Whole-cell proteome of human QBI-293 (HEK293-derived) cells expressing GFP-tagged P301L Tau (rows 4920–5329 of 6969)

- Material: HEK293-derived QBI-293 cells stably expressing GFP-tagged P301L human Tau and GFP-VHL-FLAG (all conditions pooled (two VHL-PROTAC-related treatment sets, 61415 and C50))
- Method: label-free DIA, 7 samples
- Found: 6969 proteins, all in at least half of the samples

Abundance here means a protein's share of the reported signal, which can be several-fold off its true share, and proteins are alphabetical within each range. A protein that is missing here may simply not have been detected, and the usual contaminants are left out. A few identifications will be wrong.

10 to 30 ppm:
symbol	description
ABCD1	ATP-binding cassette sub-family D member 1
ABL2	Tyrosine-protein kinase ABL2
ACSF3	Malonate--CoA ligase ACSF3, mitochondrial
ACTR8	Actin-related protein 8
ADGRE5	Adhesion G protein-coupled receptor E5
AEBP2	Zinc finger protein AEBP2
AFTPH	Aftiphilin
AGAP1	Arf-GAP with GTPase, ANK repeat and PH domain-containing protein 1
AKAP10	A-kinase anchor protein 10, mitochondrial
AKR1C2	Aldo-keto reductase family 1 member C2
AKR1C3	Aldo-keto reductase family 1 member C3
ALG9	Alpha-1,2-mannosyltransferase ALG9
ANKRD46	Ankyrin repeat domain-containing protein 46
ARFGEF1	Brefeldin A-inhibited guanine nucleotide-exchange protein 1
ARFGEF2	Brefeldin A-inhibited guanine nucleotide-exchange protein 2
ARG2	Arginase-2, mitochondrial
ARHGEF40	Rho guanine nucleotide exchange factor 40
ARHGEF6	Rho guanine nucleotide exchange factor 6
ARMC10	Armadillo repeat-containing protein 10
ASF1A	Histone chaperone ASF1A
ATG5	Autophagy protein 5
ATP5F1E	ATP synthase F(1) complex subunit epsilon, mitochondrial
ATRX	Transcriptional regulator ATRX
BAG5	BAG family molecular chaperone regulator 5
BARD1	BRCA1-associated RING domain protein 1
BEND3	BEN domain-containing protein 3
BET1	BET1 homolog
BIRC5	Baculoviral IAP repeat-containing protein 5
BLOC1S4	Biogenesis of lysosome-related organelles complex 1 subunit 4
BLTP3A	Bridge-like lipid transfer protein family member 3A
BORCS5	BLOC-1-related complex subunit 5
BRMS1	Breast cancer metastasis-suppressor 1
BRPF1	Peregrin
BRSK2	Serine/threonine-protein kinase BRSK2
C2CD4C	C2 calcium-dependent domain-containing protein 4C
C6orf89	Bombesin receptor-activated protein C6orf89
CALCOCO1	Calcium-binding and coiled-coil domain-containing protein 1
CAMK1	Calcium/calmodulin-dependent protein kinase type 1
CANT1	Soluble calcium-activated nucleotidase 1
CASC3	Protein CASC3
CAVIN3	Caveolae-associated protein 3
CBR4	3-oxoacyl-[acyl-carrier-protein] reductase
CCDC28A	Coiled-coil domain-containing protein 28A
CCDC59	Thyroid transcription factor 1-associated protein 26
CCDC85B	Coiled-coil domain-containing protein 85B
CDC20	Cell division cycle protein 20 homolog
CDCA5	Sororin
CDK5RAP1	Mitochondrial tRNA methylthiotransferase CDK5RAP1
CDK7	Cyclin-dependent kinase 7
CDK8	Cyclin-dependent kinase 8
CDYL	Chromodomain Y-like protein
CENPC	Centromere protein C
CENPP	Centromere protein P
CENPU	Centromere protein U
CEP78	Centrosomal protein of 78 kDa
CGN	Cingulin
CHCHD10	Coiled-coil-helix-coiled-coil-helix domain-containing protein 10, mitochondrial
CHD2	Chromodomain-helicase-DNA-binding protein 2
CHD7	Chromodomain-helicase-DNA-binding protein 7
CHPF2	Chondroitin sulfate glucuronyltransferase
CHPT1	Cholinephosphotransferase 1
CHST14	Carbohydrate sulfotransferase 14
CISD3	CDGSH iron-sulfur domain-containing protein 3, mitochondrial
CLGN	Calmegin
CLSPN	Claspin
CLYBL	Citramalyl-CoA lyase, mitochondrial
CMC4	Cx9C motif-containing protein 4
CNNM4	Metal transporter CNNM4
CNOT4	CCR4-NOT transcription complex subunit 4
COL5A1	Collagen alpha-1(V) chain
COMMD10	COMM domain-containing protein 10
COQ8B	Atypical kinase COQ8B, mitochondrial
CORO2A	Coronin-2A
COX15	Heme A synthase COX15
CTDSPL2	CTD small phosphatase-like protein 2
CTIF	CBP80/20-dependent translation initiation factor
CWC25	Pre-mRNA-splicing factor CWC25 homolog
CYBA	Cytochrome b-245 light chain
CYP2S1	Cytochrome P450 2S1
DCAF10	DDB1- and CUL4-associated factor 10
DCLK1	Serine/threonine-protein kinase DCLK1
DCUN1D1	DCN1-like protein 1
DDA1	DET1- and DDB1-associated protein 1
DDX55	ATP-dependent RNA helicase DDX55
DERPC	Decreased expression in renal and prostate cancer protein
DGCR8	Microprocessor complex subunit DGCR8
DGKZ	Diacylglycerol kinase zeta
DHX34	Probable ATP-dependent RNA helicase DHX34
DHX35	Probable ATP-dependent RNA helicase DHX35
DIAPH3	Protein diaphanous homolog 3
DIPK2A	Divergent protein kinase domain 2A
DIS3L2	DIS3-like exonuclease 2
DMD	Dystrophin
DNAJB12	DnaJ homolog subfamily B member 12
DNM1	Dynamin-1
DNMBP	Dynamin-binding protein
DPCD	Protein DPCD
DPH6	Diphthine--ammonia ligase
DVL3	Segment polarity protein dishevelled homolog DVL-3
ECT2	Protein ECT2
EEF2K	Eukaryotic elongation factor 2 kinase
EFR3B	Protein EFR3 homolog B
ELL	RNA polymerase II elongation factor ELL
ELMO1/ELMO2	Engulfment and cell motility protein 1
ELOF1	Transcription elongation factor 1 homolog
ENDOD1	Endonuclease domain-containing 1 protein
ENTR1	Endosome-associated-trafficking regulator 1
EPHB4	Ephrin type-B receptor 4
ERLEC1	Endoplasmic reticulum lectin 1
ESRP2	Epithelial splicing regulatory protein 2
EXD2	Exonuclease 3'-5' domain-containing protein 2
EXT2	Exostosin-2
FAM114A1	Protein NOXP20
FAM193A	Protein FAM193A
FAM221A	Protein FAM221A
FAM241B	Protein FAM241B
FAM32A	Protein FAM32A
FAM83D	Protein FAM83D
FAM83G	Protein FAM83G
FARP1	FERM, ARHGEF and pleckstrin domain-containing protein 1
FARP2	FERM, ARHGEF and pleckstrin domain-containing protein 2
FBN2	Fibrillin-2
FBXL19	F-box/LRR-repeat protein 19
FBXO2	F-box only protein 2
FBXO42	F-box only protein 42
FBXO9	F-box only protein 9
FIGNL1	Fidgetin-like protein 1
FIRRM	FIGNL1-interacting regulator of recombination and mitosis
FKBP7	Peptidyl-prolyl cis-trans isomerase FKBP7
FKRP	Ribitol 5-phosphate transferase FKRP
FLVCR1	Choline/ethanolamine transporter FLVCR1
FNDC3A	Fibronectin type-III domain-containing protein 3A
FOXC1	Forkhead box protein C1
FSAF1	40S small subunit processome assembly factor 1
FZD2	Frizzled-2
FZD6	Frizzled-6
GALNT1	Polypeptide N-acetylgalactosaminyltransferase 1
GAN	Gigaxonin
GDAP2	Ganglioside-induced differentiation-associated protein 2
GFPT2	Glutamine--fructose-6-phosphate aminotransferase [isomerizing] 2
GGA3	ADP-ribosylation factor-binding protein GGA3
GLIPR2	Golgi-associated plant pathogenesis-related protein 1
GMEB1	Glucocorticoid modulatory element-binding protein 1
GMPR	GMP reductase 1
GPATCH2	G patch domain-containing protein 2
GTF2H5	General transcription factor IIH subunit 5
GTPBP3	5-taurinomethyluridine-[tRNA] synthase subunit GTPB3, mitochondrial
GXYLT1	Glucoside xylosyltransferase 1
HMG20B	SWI/SNF-related matrix-associated actin-dependent regulator of chromatin subfamily E member 1-related
HMGN3	High mobility group nucleosome-binding domain-containing protein 3
HOMER2	Homer protein homolog 2
HPS5	BLOC-2 complex member HPS5
HSCB	Iron-sulfur cluster co-chaperone protein HscB
HUS1	Checkpoint protein HUS1
HYCC2	Hyccin 2
IFI35	Interferon-induced 35 kDa protein
IFT122	Intraflagellar transport protein 122 homolog
IFT52	Intraflagellar transport protein 52 homolog
IFT74	Intraflagellar transport protein 74 homolog
IGFBP7	Insulin-like growth factor-binding protein 7
IGSF8	Immunoglobulin superfamily member 8
IMPACT	Protein IMPACT
ING4	Inhibitor of growth protein 4
INO80C	INO80 complex subunit C
INPP1	Inositol polyphosphate 1-phosphatase
IPO11	Importin-11
IRAK4	Interleukin-1 receptor-associated kinase 4
ISG20L2	Interferon-stimulated 20 kDa exonuclease-like 2
ITCH	E3 ubiquitin-protein ligase Itchy homolog
ITFG1	T-cell immunomodulatory protein
ITSN1	Intersectin-1
ITSN2	Intersectin-2
JMJD4	2-oxoglutarate and iron-dependent oxygenase JMJD4
JMY	Junction-mediating and -regulatory protein
JUN	Transcription factor Jun
KAT8	Histone acetyltransferase KAT8
KATNB1	Katanin p80 WD40 repeat-containing subunit B1
KCNAB2	Voltage-gated potassium channel subunit beta-2
KCTD16	BTB/POZ domain-containing protein KCTD16
KCTD17	BTB/POZ domain-containing protein KCTD17
KDM2B	Lysine-specific demethylase 2B
KDM3A	Lysine-specific demethylase 3A
KDM4B	Lysine-specific demethylase 4B
KDM5A	Lysine-specific demethylase 5A
KIF13B	Kinesin-like protein KIF13B
KIF14	Kinesin-like protein KIF14
KIF21A	Kinesin-like protein KIF21A
KIFAP3	Kinesin-associated protein 3
KIRREL1	Kin of IRRE-like protein 1
KLHL22	Kelch-like protein 22
KSR1	Kinase suppressor of Ras 1
KYAT1	Kynurenine--oxoglutarate transaminase 1
LDLR	Low-density lipoprotein receptor
LENG9	Leukocyte receptor cluster member 9
LIG4	DNA ligase 4
LLGL2	LLGL scribble cell polarity complex component 2
LRCH4	Leucine-rich repeat and calponin homology domain-containing protein 4
LRRC8A	Volume-regulated anion channel subunit LRRC8A
LRSAM1	E3 ubiquitin-protein ligase LRSAM1
LUM	Lumican
MAN1A2	Mannosyl-oligosaccharide 1,2-alpha-mannosidase IB
MAN2A1	Alpha-mannosidase 2
MAPK13	Mitogen-activated protein kinase 13
MAPK7	Mitogen-activated protein kinase 7
MBD1	Methyl-CpG-binding domain protein 1
MBIP	MAP3K12-binding inhibitory protein 1
MCRIP2	MAPK regulated corepressor interacting protein 2
MELK	Maternal embryonic leucine zipper kinase
MEN1	Menin
METTL14	N(6)-adenosine-methyltransferase non-catalytic subunit METTL14
MFGE8	Lactadherin
MICB	MHC class I polypeptide-related sequence B
MICU2	Calcium uptake protein 2, mitochondrial
MID1IP1	Mid1-interacting protein 1
MIER1	Mesoderm induction early response protein 1
MKLN1	Muskelin
MLLT1	Protein ENL
MOB3A	MOB kinase activator 3A
MPC1	Mitochondrial pyruvate carrier 1
MRPL30	Large ribosomal subunit protein uL30m
MTARC2	Mitochondrial amidoxime reducing component 2
MTERF3	Transcription termination factor 3, mitochondrial
MTIF3	Translation initiation factor IF-3, mitochondrial
MTM1	Myotubularin
MTMR3	Phosphatidylinositol-3,5-bisphosphate 3-phosphatase MTMR3
MUL1	Mitochondrial ubiquitin ligase activator of NFKB 1
MZT2A	Mitotic-spindle organizing protein 2A
NADK	NAD kinase
NCOR1	Nuclear receptor corepressor 1
NDUFAF1	Complex I intermediate-associated protein 30, mitochondrial
NEB	Nebulin
NEK3	Serine/threonine-protein kinase Nek3
NFKB2	Nuclear factor NF-kappa-B p100 subunit
NFKBIB	NF-kappa-B inhibitor beta
NGLY1	Peptide-N(4)-(N-acetyl-beta-glucosaminyl)asparagine amidase
NOTCH2	Neurogenic locus notch homolog protein 2
NOVA2	RNA-binding protein Nova-2
NR3C1	Glucocorticoid receptor
NSL1	Kinetochore-associated protein NSL1 homolog
NSMCE4A	Non-structural maintenance of chromosomes element 4 homolog A
NSRP1	Nuclear speckle splicing regulatory protein 1
NUDT4B/NUDT11/NUDT4	Diphosphoinositol polyphosphate phosphohydrolase NUDT4B
NUSAP1	Nucleolar and spindle-associated protein 1
OARD1	ADP-ribose glycohydrolase OARD1
OFD1	Centriole and centriolar satellite protein OFD1
OPTN	Optineurin
OTUD5	OTU domain-containing protein 5
PAAT	ATPase PAAT
PALD1	Paladin
PAN2	PAN2-PAN3 deadenylation complex catalytic subunit PAN2
PAN3	PAN2-PAN3 deadenylation complex subunit PAN3
PARP2	Poly [ADP-ribose] polymerase 2
PARP4	Protein mono-ADP-ribosyltransferase PARP4
PARVB	Beta-parvin
PAXIP1	PAX-interacting protein 1
PBX2	Pre-B-cell leukemia transcription factor 2
PCDHB2	Protocadherin beta-2
PCDHGC3	Protocadherin gamma-C3
PCIF1	mRNA (2'-O-methyladenosine-N(6)-)-methyltransferase
PCNT	Pericentrin
PCYT1B	Choline-phosphate cytidylyltransferase B
PDIA5	Protein disulfide-isomerase A5
PGS1	CDP-diacylglycerol--glycerol-3-phosphate 3-phosphatidyltransferase, mitochondrial
PHKA2	Phosphorylase b kinase regulatory subunit alpha, liver isoform
PHKB	Phosphorylase b kinase regulatory subunit beta
PIGG	GPI ethanolamine phosphate transferase 2, catalytic subunit
PKP4	Plakophilin-4
PLEKHA1	Pleckstrin homology domain-containing family A member 1
PLXNA1	Plexin-A1
POP5	Ribonuclease P/MRP protein subunit POP5
PPM1H	Protein phosphatase 1H
PPOX	Protoporphyrinogen oxidase
PPP2R2D	Serine/threonine-protein phosphatase 2A 55 kDa regulatory subunit B delta isoform
PPP2R5A	Serine/threonine-protein phosphatase 2A 56 kDa regulatory subunit alpha isoform
PPP4R3B	Serine/threonine-protein phosphatase 4 regulatory subunit 3B
PRKAR2B	cAMP-dependent protein kinase type II-beta regulatory subunit
PROSER2	Proline and serine-rich protein 2
PRR3	Proline-rich protein 3
PRXL2B	Prostamide/prostaglandin F synthase
PTPRS	Receptor-type tyrosine-protein phosphatase S
PTTG1IP	Pituitary tumor-transforming gene 1 protein-interacting protein
PURB	Transcriptional regulator protein Pur-beta
R3HCC1	R3H and coiled-coil domain-containing protein 1
R3HDM4	R3H domain-containing protein 4
RAB12	Ras-related protein Rab-12
RAB24	Ras-related protein Rab-24
RAB32	Ras-related protein Rab-32
RAB3A	Ras-related protein Rab-3A
RAB3B	Ras-related protein Rab-3B
RAB3D	Ras-related protein Rab-3D
RAB3IP	Rab-3A-interacting protein
RAB4B	Ras-related protein Rab-4B
RAP2C	Ras-related protein Rap-2c
RASSF7	Ras association domain-containing protein 7
RBM45	RNA-binding protein 45
RBM5	RNA-binding protein 5
RBSN	Rabenosyn-5
RCHY1	RING finger and CHY zinc finger domain-containing protein 1
REPIN1	DNA-binding protein REPIN1
RFX1	MHC class II regulatory factor RFX1
RGPD5	RANBP2-like and GRIP domain-containing protein 5/6
RNASEH1	Ribonuclease H1
RNF41	E3 ubiquitin-protein ligase NRDP1
RNF5	E3 ubiquitin-protein ligase RNF5
RPAIN	RPA-interacting protein
RRAS	Ras-related protein R-Ras
RREB1	Ras-responsive element-binding protein 1
RSBN1L	Lysine-specific demethylase RSBN1L
RTN1	Reticulon-1
RTN2	Reticulon-2
RUSC1	AP-4 complex accessory subunit RUSC1
S100A16	Protein S100-A16
SASS6	Spindle assembly abnormal protein 6 homolog
SBF2	Myotubularin-related protein 13
SCARF2	Scavenger receptor class F member 2
SCD5	Stearoyl-CoA desaturase 5
SDF2	Stromal cell-derived factor 2
SELENOF	Selenoprotein F
SELENOH	Selenoprotein H
SELENON	Selenoprotein N
SEPHS2	Selenide, water dikinase 2
SETX	Probable helicase senataxin
SFN	14-3-3 protein sigma
SGF29	SAGA-associated factor 29
SGPP1	Sphingosine-1-phosphate phosphatase 1
SH3GL3	Endophilin-A3
SH3PXD2A	SH3 and PX domain-containing protein 2A
SINHCAF	SIN3-HDAC complex-associated factor
SIRT6	NAD-dependent protein deacylase sirtuin-6
SLBP	Histone RNA hairpin-binding protein
SLC27A2	Long-chain fatty acid transport protein 2
SLC35E1	Solute carrier family 35 member E1
SLC35F6	Solute carrier family 35 member F6
SLC7A6OS	Probable RNA polymerase II nuclear localization protein SLC7A6OS
SLITRK5	SLIT and NTRK-like protein 5
SLU7	Pre-mRNA-splicing factor SLU7
SMAD5	Mothers against decapentaplegic homolog 5
SMUG1	Single-strand selective monofunctional uracil DNA glycosylase
SMYD3	Histone-lysine N-methyltransferase SMYD3
SNX18	Sorting nexin-18
SORBS3	Vinexin
SP100	Nuclear autoantigen Sp-100
SPATS2	Spermatogenesis-associated serine-rich protein 2
SRR	Serine racemase
STAG1	Cohesin subunit SA-1
STXBP2	Syntaxin-binding protein 2
SUMF1	Formylglycine-generating enzyme
SV2A	Synaptic vesicle glycoprotein 2A
TADA3	Transcriptional adapter 3
TAF9B	Transcription initiation factor TFIID subunit 9B
TARS3	Threonine--tRNA ligase 2, cytoplasmic
TBC1D22B	TBC1 domain family member 22B
TBC1D5	TBC1 domain family member 5
TBC1D7	TBC1 domain family member 7
TBCEL	Tubulin-specific chaperone cofactor E-like protein
TCF12	Transcription factor 12
TCF3	Transcription factor E2-alpha
TDP2	Tyrosyl-DNA phosphodiesterase 2
TDRD3	Tudor domain-containing protein 3
TEAD1	Transcriptional enhancer factor TEF-1
TEPSIN	AP-4 complex accessory subunit Tepsin
TEX30	Testis-expressed protein 30
TFDP1	Transcription factor Dp-1
THAP12	52 kDa repressor of the inhibitor of the protein kinase
TIMP1	Metalloproteinase inhibitor 1
TMEM106B	Transmembrane protein 106B
TMEM41A	Transmembrane protein 41A
TMLHE	Trimethyllysine dioxygenase, mitochondrial
TMT1A	Thiol S-methyltransferase TMT1A
TNFAIP8	Tumor necrosis factor alpha-induced protein 8
TNFAIP8L1	Tumor necrosis factor alpha-induced protein 8-like protein 1
TNIP1	TNFAIP3-interacting protein 1
TP73	Tumor protein p73
TRAPPC11	Trafficking protein particle complex subunit 11
TRIM2	Tripartite motif-containing protein 2
TRIM56	E3 ubiquitin-protein ligase TRIM56
TRIOBP	TRIO and F-actin-binding protein
TRIP4	Activating signal cointegrator 1
TRMU	Mitochondrial tRNA-specific 2-thiouridylase 1
TRUB2	Pseudouridylate synthase TRUB2, mitochondrial
TSEN15	tRNA-splicing endonuclease subunit Sen15
TSPAN9	Tetraspanin-9
TXN2	Thioredoxin, mitochondrial
USP1	Ubiquitin carboxyl-terminal hydrolase 1
USP16	Ubiquitin carboxyl-terminal hydrolase 16
UXS1	UDP-glucuronic acid decarboxylase 1
VPS41	Vacuolar protein sorting-associated protein 41 homolog
WARS2	Tryptophan--tRNA ligase, mitochondrial
WASF3	Actin-binding protein WASF3
WASHC2C	WASH complex subunit 2C
WDCP	WD repeat and coiled-coil-containing protein
WDR24	GATOR2 complex protein WDR24
WDR37	WD repeat-containing protein 37
WDR91	WD repeat-containing protein 91
WRAP73	WD repeat-containing protein WRAP73
XPO4	Exportin-4
YPEL5	Protein yippee-like 5
ZBED1	E3 SUMO-protein ligase ZBED1
ZC4H2	Zinc finger C4H2 domain-containing protein
ZCCHC9	Zinc finger CCHC domain-containing protein 9
ZFAND6	AN1-type zinc finger protein 6
ZFYVE19	Abscission/NoCut checkpoint regulator
ZGPAT	Zinc finger CCCH-type with G patch domain-containing protein
ZNF330	Zinc finger protein 330
ZNF618	Zinc finger protein 618
ZNF629	Zinc finger protein 629
ZNF740	Zinc finger protein 740
ZNHIT6	Box C/D snoRNA protein 1
ZSCAN18	Zinc finger and SCAN domain-containing protein 18
ZYG11B	Protein zyg-11 homolog B